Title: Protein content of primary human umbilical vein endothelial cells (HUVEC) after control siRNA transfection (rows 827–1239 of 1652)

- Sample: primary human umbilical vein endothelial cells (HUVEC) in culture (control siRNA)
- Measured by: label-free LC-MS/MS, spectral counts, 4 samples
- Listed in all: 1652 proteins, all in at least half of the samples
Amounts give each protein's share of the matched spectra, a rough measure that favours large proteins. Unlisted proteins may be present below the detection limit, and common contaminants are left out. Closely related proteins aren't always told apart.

Gene,Name,Share (%)
SEPTIN9,Septin-9,0.027
PSMD13,26S proteasome non-ATPase regulatory subunit 13,0.027
HNRNPF,Heterogeneous nuclear ribonucleoprotein F,0.027
ICAM2,Intercellular adhesion molecule 2,0.027
DYNLRB1,Dynein light chain roadblock-type 1,0.027
TPI1,Triosephosphate isomerase,0.027
CACYBP,Calcyclin-binding protein,0.027
EIF2AK2,"Interferon-induced, double-stranded RNA-activated protein kinase",0.027
SRP68,Signal recognition particle subunit SRP68,0.027
MCFD2,Multiple coagulation factor deficiency protein 2,0.027
YWHAH,14-3-3 protein eta,0.027
SH3GL1,Endophilin-A2,0.027
P3H1,Prolyl 3-hydroxylase 1,0.027
GDI1,Rab GDP dissociation inhibitor alpha,0.027
ELAVL1,ELAV-like protein 1,0.027
PDLIM7,PDZ and LIM domain protein 7,0.027
PCBP1,Poly(rC)-binding protein 1,0.027
FKBP8,Peptidyl-prolyl cis-trans isomerase FKBP8,0.027
AP3B1,AP-3 complex subunit beta-1,0.027
TIMM50,Mitochondrial import inner membrane translocase subunit TIM50,0.027
ALDH9A1,4-trimethylaminobutyraldehyde dehydrogenase,0.027
PGRMC1,Membrane-associated progesterone receptor component 1,0.027
RPL32,Large ribosomal subunit protein eL32,0.027
RPL22,Large ribosomal subunit protein eL22,0.027
ATP6V0A1,V-type proton ATPase 116 kDa subunit a 1,0.027
OSBPL8,Oxysterol-binding protein-related protein 8,0.027
PDIA5,Protein disulfide-isomerase A5,0.027
YKT6,Synaptobrevin homolog YKT6,0.027
PTGES2,Prostaglandin E synthase 2,0.027
ETFB,Electron transfer flavoprotein subunit beta,0.027
KPNA2,Importin subunit alpha-1,0.027
APP,Amyloid-beta precursor protein,0.027
EEF1E1,Eukaryotic translation elongation factor 1 epsilon-1,0.025
UBXN1,UBX domain-containing protein 1,0.025
DDX46,Probable ATP-dependent RNA helicase DDX46,0.025
PSMD7,26S proteasome non-ATPase regulatory subunit 7,0.025
MAGED2,Melanoma-associated antigen D2,0.025
RPL36,Large ribosomal subunit protein eL36,0.025
ATP6AP1,V-type proton ATPase subunit S1,0.025
STAU1,Double-stranded RNA-binding protein Staufen homolog 1,0.025
EIF4A2,Eukaryotic initiation factor 4A-II,0.025
MGST3,"Glutathione S-transferase 3, mitochondrial",0.025
COPZ1,Coatomer subunit zeta-1,0.025
RPS27,Small ribosomal subunit protein eS27,0.025
ERO1A,ERO1-like protein alpha,0.025
MFN2,Mitofusin-2,0.025
ARPC3,Actin-related protein 2/3 complex subunit 3,0.025
GART,Trifunctional purine biosynthetic protein adenosine-3,0.025
FKBP10,Peptidyl-prolyl cis-trans isomerase FKBP10,0.025
BAX,Apoptosis regulator BAX,0.025
PCYOX1,Prenylcysteine oxidase 1,0.025
TRIO,Triple functional domain protein,0.025
GIPC1,PDZ domain-containing protein GIPC1,0.025
ABCC1,Multidrug resistance-associated protein 1,0.025
ATP2B4,Plasma membrane calcium-transporting ATPase 4,0.025
TP53BP1,TP53-binding protein 1,0.025
PSMA3,Proteasome subunit alpha type-3,0.025
FLII,Protein flightless-1 homolog,0.025
SNRNP70,U1 small nuclear ribonucleoprotein 70 kDa,0.025
TMED2,Transmembrane emp24 domain-containing protein 2,0.025
LNPEP,Leucyl-cystinyl aminopeptidase,0.025
PYCR2,Pyrroline-5-carboxylate reductase 2,0.025
COX5A,"Cytochrome c oxidase subunit 5A, mitochondrial",0.025
BZW2,eIF5-mimic protein 1,0.025
CHTOP,Chromatin target of PRMT1 protein,0.025
MRPL49,Large ribosomal subunit protein mL49,0.025
NANS,N-acetylneuraminate-9-phosphate synthase,0.025
SKP1,S-phase kinase-associated protein 1,0.025
PPP1R12A,Protein phosphatase 1 regulatory subunit 12A,0.025
GBA1,Lysosomal acid glucosylceramidase,0.025
GDF15,Growth/differentiation factor 15,0.025
SPAG9,C-Jun-amino-terminal kinase-interacting protein 4,0.025
LUC7L2,Putative RNA-binding protein Luc7-like 2,0.025
SEC23IP,SEC23-interacting protein,0.025
PICALM,Phosphatidylinositol-binding clathrin assembly protein,0.025
DBI,Acyl-CoA-binding protein,0.025
ATP5MF,"ATP synthase F(0) complex subunit f, mitochondrial",0.025
PXN,Paxillin,0.025
CARS1,"Cysteine--tRNA ligase, cytoplasmic",0.025
UQCR10,Cytochrome b-c1 complex subunit 9,0.025
DYNLT1,Dynein light chain Tctex-type 1,0.025
RPS20,Small ribosomal subunit protein uS10,0.025
NDUFA5,NADH dehydrogenase [ubiquinone] 1 alpha subcomplex subunit 5,0.025
RPL24,Large ribosomal subunit protein eL24,0.025
PEBP1,Phosphatidylethanolamine-binding protein 1,0.025
TAGLN,Transgelin,0.025
ARL1,ADP-ribosylation factor-like protein 1,0.025
HNRNPDL,Heterogeneous nuclear ribonucleoprotein D-like,0.025
CNN3,Calponin-3,0.025
ECHS1,"Enoyl-CoA hydratase, mitochondrial",0.025
PPP2CA,Serine/threonine-protein phosphatase 2A catalytic subunit alpha isoform,0.025
PROCR,Endothelial protein C receptor,0.025
P4HA2,Prolyl 4-hydroxylase subunit alpha-2,0.025
PHGDH,D-3-phosphoglycerate dehydrogenase,0.025
PTGS1,Prostaglandin G/H synthase 1,0.025
TIMM44,Mitochondrial import inner membrane translocase subunit TIM44,0.025
ANXA11,Annexin A11,0.025
LASP1,LIM and SH3 domain protein 1,0.025
RAB14,Ras-related protein Rab-14,0.025
SDHA,"Succinate dehydrogenase [ubiquinone] flavoprotein subunit, mitochondrial",0.025
BRIX1,Ribosome biogenesis protein BRX1 homolog,0.025
POLR2B,DNA-directed RNA polymerase II subunit RPB2,0.025
NECAP2,Adaptin ear-binding coat-associated protein 2,0.025
UQCRB,Cytochrome b-c1 complex subunit 7,0.025
ASPH,Aspartyl/asparaginyl beta-hydroxylase,0.025
ERAP2,Endoplasmic reticulum aminopeptidase 2,0.025
UBE2N,Ubiquitin-conjugating enzyme E2 N,0.025
ADSS2,Adenylosuccinate synthetase isozyme 2,0.025
UBE2K,Ubiquitin-conjugating enzyme E2 K,0.025
PVR,Poliovirus receptor,0.025
NPLOC4,Nuclear protein localization protein 4 homolog,0.025
FARSB,Phenylalanine--tRNA ligase beta subunit,0.025
SRRM1,Serine/arginine repetitive matrix protein 1,0.025
CTSA,Lysosomal protective protein,0.025
PAWR,PRKC apoptosis WT1 regulator protein,0.025
PAPSS2,Bifunctional 3'-phosphoadenosine 5'-phosphosulfate synthase 2,0.025
LAMP2,Lysosome-associated membrane glycoprotein 2,0.025
RPS12,Small ribosomal subunit protein eS12,0.025
GALNT2,Polypeptide N-acetylgalactosaminyltransferase 2,0.025
FAM98A,Protein FAM98A,0.025
LRRC47,Leucine-rich repeat-containing protein 47,0.025
NDUFA10,"NADH dehydrogenase [ubiquinone] 1 alpha subcomplex subunit 10, mitochondrial",0.025
NUDC,Nuclear migration protein nudC,0.025
TARDBP,TAR DNA-binding protein 43,0.025
GPX8,Probable glutathione peroxidase 8,0.025
GIMAP1,GTPase IMAP family member 1,0.025
FAM114A1,Protein NOXP20,0.024
HARS1,"Histidine--tRNA ligase, cytoplasmic",0.024
NRP1,Neuropilin-1,0.024
TMOD3,Tropomodulin-3,0.024
CAMLG,Guided entry of tail-anchored proteins factor CAMLG,0.024
CYFIP1,Cytoplasmic FMR1-interacting protein 1,0.024
ITGB3,Integrin beta-3,0.023
PPP2R2A,Serine/threonine-protein phosphatase 2A 55 kDa regulatory subunit B alpha isoform,0.023
SMARCA5,SWI/SNF-related matrix-associated actin-dependent regulator of chromatin subfamily A member 5,0.023
RPS21,Small ribosomal subunit protein eS21,0.023
S100A10,Protein S100-A10,0.023
EIF3I,Eukaryotic translation initiation factor 3 subunit I,0.023
SQOR,"Sulfide:quinone oxidoreductase, mitochondrial",0.023
CRIP2,Cysteine-rich protein 2,0.023
RECQL,ATP-dependent DNA helicase Q1,0.023
BAG6,Large proline-rich protein BAG6,0.023
SNRPD3,Small nuclear ribonucleoprotein Sm D3,0.022
ADAR,Double-stranded RNA-specific adenosine deaminase,0.022
RPS28,Small ribosomal subunit protein eS28,0.022
SDF4,45 kDa calcium-binding protein,0.022
SH3KBP1,SH3 domain-containing kinase-binding protein 1,0.022
VASP,Vasodilator-stimulated phosphoprotein,0.022
ABCE1,ATP-binding cassette sub-family E member 1,0.022
RTCA,RNA 3'-terminal phosphate cyclase,0.022
RPL8,Large ribosomal subunit protein uL2,0.022
EMC2,ER membrane protein complex subunit 2,0.022
CD9,CD9 antigen,0.022
BTF3L4,Transcription factor BTF3 homolog 4,0.022
PDHA1,"Pyruvate dehydrogenase E1 component subunit alpha, somatic form, mitochondrial",0.022
NOP2,28S rRNA (cytosine(4447)-C(5))-methyltransferase,0.022
FUBP3,Far upstream element-binding protein 3,0.022
AP3M1,AP-3 complex subunit mu-1,0.022
AIMP2,Aminoacyl tRNA synthase complex-interacting multifunctional protein 2,0.022
LAMTOR1,Ragulator complex protein LAMTOR1,0.022
CNTNAP1,Contactin-associated protein 1,0.022
COPS3,COP9 signalosome complex subunit 3,0.022
UCHL3,Ubiquitin carboxyl-terminal hydrolase isozyme L3,0.022
ILK,Scaffold protein ILK,0.022
ATXN2L,Ataxin-2-like protein,0.022
DSTN,Destrin,0.022
RSU1,Ras suppressor protein 1,0.022
CORO1B,Coronin-1B,0.022
MRPL12,Large ribosomal subunit protein bL12m,0.022
DNAJA1,DnaJ homolog subfamily A member 1,0.022
ESYT2,Extended synaptotagmin-2,0.022
GFM1,"Elongation factor G, mitochondrial",0.022
ECE1,Endothelin-converting enzyme 1,0.02
PTPN12,Tyrosine-protein phosphatase non-receptor type 12,0.02
ACOX1,Peroxisomal acyl-coenzyme A oxidase 1,0.02
EIF5,Eukaryotic translation initiation factor 5,0.02
PAK2,Serine/threonine-protein kinase PAK 2,0.02
GAA,Lysosomal alpha-glucosidase,0.02
SUCLG1,"Succinate--CoA ligase [ADP/GDP-forming] subunit alpha, mitochondrial",0.02
Q6ZSR9,Uncharacterized protein FLJ45252,0.02
FXR1,RNA-binding protein FXR1,0.02
POLR1C,DNA-directed RNA polymerases I and III subunit RPAC1,0.02
EIF3G,Eukaryotic translation initiation factor 3 subunit G,0.02
COL4A2,Collagen alpha-2(IV) chain,0.02
TSFM,"Elongation factor Ts, mitochondrial",0.02
VPS29,Vacuolar protein sorting-associated protein 29,0.02
ESD,S-formylglutathione hydrolase,0.02
CLIP1,CAP-Gly domain-containing linker protein 1,0.02
RRAGC,Ras-related GTP-binding protein C,0.02
HOOK3,Protein Hook homolog 3,0.02
TOMM70,Mitochondrial import receptor subunit TOM70,0.02
LPCAT2,Lysophosphatidylcholine acyltransferase 2,0.019
OCIAD1,OCIA domain-containing protein 1,0.019
ZFR,Zinc finger RNA-binding protein,0.019
RSL1D1,Ribosomal L1 domain-containing protein 1,0.019
NDUFA12,NADH dehydrogenase [ubiquinone] 1 alpha subcomplex subunit 12,0.019
RPL28,Large ribosomal subunit protein eL28,0.019
PSMD14,26S proteasome non-ATPase regulatory subunit 14,0.019
SNX9,Sorting nexin-9,0.019
PKN1,Serine/threonine-protein kinase N1,0.019
SNW1,SNW domain-containing protein 1,0.019
RAB11FIP5,Rab11 family-interacting protein 5,0.019
TECR,Very-long-chain enoyl-CoA reductase,0.019
TOP1,DNA topoisomerase 1,0.018
ME2,"NAD-dependent malic enzyme, mitochondrial",0.018
SNX2,Sorting nexin-2,0.018
LUC7L3,Luc7-like protein 3,0.018
CMPK1,UMP-CMP kinase,0.018
UBE2V1,Ubiquitin-conjugating enzyme E2 variant 1,0.018
FNDC3A,Fibronectin type-III domain-containing protein 3A,0.018
VBP1,Prefoldin subunit 3,0.018
ATP13A1,Endoplasmic reticulum transmembrane helix translocase,0.018
PAFAH1B2,Platelet-activating factor acetylhydrolase IB subunit alpha2,0.018
EMC3,ER membrane protein complex subunit 3,0.018
SFXN1,Sideroflexin-1,0.018
YIF1B,Protein YIF1B,0.018
ATP1B3,Sodium/potassium-transporting ATPase subunit beta-3,0.018
ACP1,Low molecular weight phosphotyrosine protein phosphatase,0.018
POR,NADPH--cytochrome P450 reductase,0.018
SERBP1,SERPINE1 mRNA-binding protein 1,0.018
FAM107B,Protein FAM107B,0.018
PIEZO1,Piezo-type mechanosensitive ion channel component 1,0.018
CISD1,CDGSH iron-sulfur domain-containing protein 1,0.018
MRPS35,Small ribosomal subunit protein mS35,0.018
TBL2,Transducin beta-like protein 2,0.018
CBX3,Chromobox protein homolog 3,0.018
NUDT4,Diphosphoinositol polyphosphate phosphohydrolase 2,0.018
PRKACA,cAMP-dependent protein kinase catalytic subunit alpha,0.018
NNMT,Nicotinamide N-methyltransferase,0.018
HSBP1,Heat shock factor-binding protein 1,0.018
STAT1,Signal transducer and activator of transcription 1-alpha/beta,0.018
CLINT1,Clathrin interactor 1,0.018
BET1,BET1 homolog,0.018
RALB,Ras-related protein Ral-B,0.018
FERMT2,Fermitin family homolog 2,0.018
LRRFIP1,Leucine-rich repeat flightless-interacting protein 1,0.018
NDUFB4,NADH dehydrogenase [ubiquinone] 1 beta subcomplex subunit 4,0.018
TAX1BP3,Tax1-binding protein 3,0.018
MPDU1,Mannose-P-dolichol utilization defect 1 protein,0.018
GTF2F1,General transcription factor IIF subunit 1,0.018
SEC16A,Protein transport protein Sec16A,0.018
SNTB2,Beta-2-syntrophin,0.018
RPL19,Large ribosomal subunit protein eL19,0.018
WFS1,Wolframin,0.018
SNRPD2,Small nuclear ribonucleoprotein Sm D2,0.018
ABRACL,Costars family protein ABRACL,0.018
ACAD9,"Complex I assembly factor ACAD9, mitochondrial",0.018
RAB18,Ras-related protein Rab-18,0.018
BCAT2,"Branched-chain-amino-acid aminotransferase, mitochondrial",0.018
JUP,Junction plakoglobin,0.018
LYPLA1,Acyl-protein thioesterase 1,0.018
PCK2,"Phosphoenolpyruvate carboxykinase [GTP], mitochondrial",0.018
MTAP,S-methyl-5'-thioadenosine phosphorylase,0.018
COPS8,COP9 signalosome complex subunit 8,0.018
BCLAF1,Bcl-2-associated transcription factor 1,0.018
DAZAP1,DAZ-associated protein 1,0.018
PRMT5,Protein arginine N-methyltransferase 5,0.018
LRPAP1,Alpha-2-macroglobulin receptor-associated protein,0.018
ATP2C1,Calcium-transporting ATPase type 2C member 1,0.018
CPNE1,Copine-1,0.018
UTP14A,U3 small nucleolar RNA-associated protein 14 homolog A,0.018
SLC25A1,"Tricarboxylate transport protein, mitochondrial",0.018
VAC14,Protein VAC14 homolog,0.018
ITPRID2,Protein ITPRID2,0.018
CRKL,Crk-like protein,0.018
MT-ND5,NADH-ubiquinone oxidoreductase chain 5,0.018
COPS2,COP9 signalosome complex subunit 2,0.018
PEX11B,Peroxisomal membrane protein 11B,0.018
COTL1,Coactosin-like protein,0.018
PLXNA2,Plexin-A2,0.018
ARPC5L,Actin-related protein 2/3 complex subunit 5-like protein,0.018
BUB3,Mitotic checkpoint protein BUB3,0.018
HIP1R,Huntingtin-interacting protein 1-related protein,0.018
RIC8A,Chaperone Ric-8A,0.018
CAMK2D,Calcium/calmodulin-dependent protein kinase type II subunit delta,0.018
OCIAD2,OCIA domain-containing protein 2,0.018
TFRC,Transferrin receptor protein 1,0.018
SSBP1,"Single-stranded DNA-binding protein, mitochondrial",0.018
HIBADH,"3-hydroxyisobutyrate dehydrogenase, mitochondrial",0.018
GSDME,Gasdermin-E,0.018
NUP54,Nucleoporin p54,0.018
ATP6V0C,V-type proton ATPase 16 kDa proteolipid subunit c,0.018
SRP54,Signal recognition particle subunit SRP54,0.018
EIF2A,Eukaryotic translation initiation factor 2A,0.018
RBM14,RNA-binding protein 14,0.018
QDPR,Dihydropteridine reductase,0.018
RPL18A,Large ribosomal subunit protein eL20,0.018
UFD1,Ubiquitin recognition factor in ER-associated degradation protein 1,0.018
TMED7,Transmembrane emp24 domain-containing protein 7,0.018
EZR,Ezrin,0.018
STT3B,Dolichyl-diphosphooligosaccharide--protein glycosyltransferase subunit STT3B,0.018
SRSF5,Serine/arginine-rich splicing factor 5,0.018
CHLSN,Protein cholesin,0.018
VTA1,Vacuolar protein sorting-associated protein VTA1 homolog,0.018
SUB1,Activated RNA polymerase II transcriptional coactivator p15,0.018
DDX47,Probable ATP-dependent RNA helicase DDX47,0.018
PCYT1A,Choline-phosphate cytidylyltransferase A,0.018
EPHB4,Ephrin type-B receptor 4,0.018
MTCH2,Mitochondrial carrier homolog 2,0.018
PALLD,Palladin,0.018
KHDRBS1,"KH domain-containing, RNA-binding, signal transduction-associated protein 1",0.018
ADGRL4,Adhesion G protein-coupled receptor L4,0.018
AP2S1,AP-2 complex subunit sigma,0.018
ACBD3,Golgi resident protein GCP60,0.018
MRPL4,Large ribosomal subunit protein uL4m,0.018
SPART,Spartin,0.018
CDV3,Protein CDV3 homolog,0.018
UBR4,E3 ubiquitin-protein ligase UBR4,0.018
TBK1,Serine/threonine-protein kinase TBK1,0.018
PRKCA,Protein kinase C alpha type,0.018
EIF3M,Eukaryotic translation initiation factor 3 subunit M,0.018
CDH2,Cadherin-2,0.018
COPS7B,COP9 signalosome complex subunit 7b,0.018
APLP2,Amyloid beta precursor like protein 2,0.018
THRAP3,Thyroid hormone receptor-associated protein 3,0.018
RAB3B,Ras-related protein Rab-3B,0.018
PLD1,Phospholipase D1,0.018
SDR39U1,Epimerase family protein SDR39U1,0.018
RAC2,Ras-related C3 botulinum toxin substrate 2,0.018
SH3GLB1,Endophilin-B1,0.018
SNU13,NHP2-like protein 1,0.018
NDUFS2,"NADH dehydrogenase [ubiquinone] iron-sulfur protein 2, mitochondrial",0.018
LACTB,"Serine beta-lactamase-like protein LACTB, mitochondrial",0.018
APRT,Adenine phosphoribosyltransferase,0.018
EIF3J,Eukaryotic translation initiation factor 3 subunit J,0.018
ATXN10,Ataxin-10,0.018
FDFT1,Squalene synthase,0.018
AIMP1,Aminoacyl tRNA synthase complex-interacting multifunctional protein 1,0.018
TMEM205,Transmembrane protein 205,0.018
LEMD2,LEM domain-containing protein 2,0.017
GLOD4,Glyoxalase domain-containing protein 4,0.017
HTRA1,Serine protease HTRA1,0.017
NDUFS8,"NADH dehydrogenase [ubiquinone] iron-sulfur protein 8, mitochondrial",0.017
ALDH1B1,"Aldehyde dehydrogenase X, mitochondrial",0.017
MPZ,Myelin protein P0,0.017
RPF2,Ribosome production factor 2 homolog,0.017
SEC11A,Signal peptidase complex catalytic subunit SEC11A,0.017
RPL27A,Large ribosomal subunit protein uL15,0.017
RHOT1,Mitochondrial Rho GTPase 1,0.017
MAT2B,Methionine adenosyltransferase 2 subunit beta,0.017
PLXND1,Plexin-D1,0.017
F11R,Junctional adhesion molecule A,0.017
TM9SF2,Transmembrane 9 superfamily member 2,0.017
PML,Protein PML,0.017
ARFIP1,Arfaptin-1,0.017
DEK,Protein DEK,0.017
CLPP,"ATP-dependent Clp protease proteolytic subunit, mitochondrial",0.017
EOGT,EGF domain-specific O-linked N-acetylglucosamine transferase,0.017
HBS1L,HBS1-like protein,0.017
RELA,Transcription factor p65,0.017
GCLM,Glutamate--cysteine ligase regulatory subunit,0.017
RRP12,RRP12-like protein,0.017
SCAMP1,Secretory carrier-associated membrane protein 1,0.017
ARPP19,cAMP-regulated phosphoprotein 19,0.017
CRYZ,Quinone oxidoreductase,0.017
NAA15,"N-alpha-acetyltransferase 15, NatA auxiliary subunit",0.016
MTHFD1L,"Monofunctional C1-tetrahydrofolate synthase, mitochondrial",0.014
PYCR1,"Pyrroline-5-carboxylate reductase 1, mitochondrial",0.014
TIGAR,"Fructose-2,6-bisphosphatase TIGAR",0.014
TIMM13,Mitochondrial import inner membrane translocase subunit Tim13,0.014
CDC5L,Cell division cycle 5-like protein,0.014
PPT1,Palmitoyl-protein thioesterase 1,0.014
SNRPB,Small nuclear ribonucleoprotein-associated proteins B and B',0.014
ACSL4,Long-chain-fatty-acid--CoA ligase 4,0.014
MT-ND1,NADH-ubiquinone oxidoreductase chain 1,0.014
FDPS,Farnesyl pyrophosphate synthase,0.014
SRP14,Signal recognition particle 14 kDa protein,0.014
UFL1,E3 UFM1-protein ligase 1,0.014
RBBP4,Histone-binding protein RBBP4,0.014
SLC38A2,Sodium-coupled neutral amino acid symporter 2,0.014
PUF60,Poly(U)-binding-splicing factor PUF60,0.014
KLC1,Kinesin light chain 1,0.014
CEP170,Centrosomal protein of 170 kDa,0.014
PLCB3,"1-phosphatidylinositol 4,5-bisphosphate phosphodiesterase beta-3",0.014
PSME3,Proteasome activator complex subunit 3,0.014
MGST2,Microsomal glutathione S-transferase 2,0.014
NDUFA2,NADH dehydrogenase [ubiquinone] 1 alpha subcomplex subunit 2,0.014
TRMT112,Multifunctional methyltransferase subunit TRM112-like protein,0.014
ATP5F1D,"ATP synthase F(1) complex subunit delta, mitochondrial",0.014
PDLIM4,PDZ and LIM domain protein 4,0.014
RNPEP,Aminopeptidase B,0.014
HYPK,Huntingtin-interacting protein K,0.014
RBM4,RNA-binding protein 4,0.014
HNRNPH2,Heterogeneous nuclear ribonucleoprotein H2,0.014
P3H3,Prolyl 3-hydroxylase 3,0.014
ELMO2,Engulfment and cell motility protein 2,0.014
PPIC,Peptidyl-prolyl cis-trans isomerase C,0.014
PITPNA,Phosphatidylinositol transfer protein alpha isoform,0.014
CRK,Adapter molecule crk,0.014
MRPL15,Large ribosomal subunit protein uL15m,0.014
MGST1,Microsomal glutathione S-transferase 1,0.014
SNRPA,U1 small nuclear ribonucleoprotein A,0.014
MAP1LC3B2,Microtubule-associated protein 1 light chain 3 beta 2,0.014
MRPL37,Large ribosomal subunit protein mL37,0.014
ATP5MG,"ATP synthase F(0) complex subunit g, mitochondrial",0.014
CDC42BPB,Serine/threonine-protein kinase MRCK beta,0.014
SENP3,Sentrin-specific protease 3,0.014
MYO1D,Unconventional myosin-Id,0.014
NAE1,NEDD8-activating enzyme E1 regulatory subunit,0.014
EIF1,Eukaryotic translation initiation factor 1,0.014
DLD,"Dihydrolipoyl dehydrogenase, mitochondrial",0.014
MRPS18B,Small ribosomal subunit protein mS40,0.014
CSDE1,Cold shock domain-containing protein E1,0.014
SARNP,SAP domain-containing ribonucleoprotein,0.014
MAP4K4,Mitogen-activated protein kinase kinase kinase kinase 4,0.014
REEP5,Receptor expression-enhancing protein 5,0.014
GLG1,Golgi apparatus protein 1,0.014
DFFA,DNA fragmentation factor subunit alpha,0.014
SF3B4,Splicing factor 3B subunit 4,0.014
HINT1,Adenosine 5'-monophosphoramidase HINT1,0.014
OXSR1,Serine/threonine-protein kinase OSR1,0.014
SAR1A,Small COPII coat GTPase SAR1A,0.014
WDR12,Ribosome biogenesis protein WDR12,0.014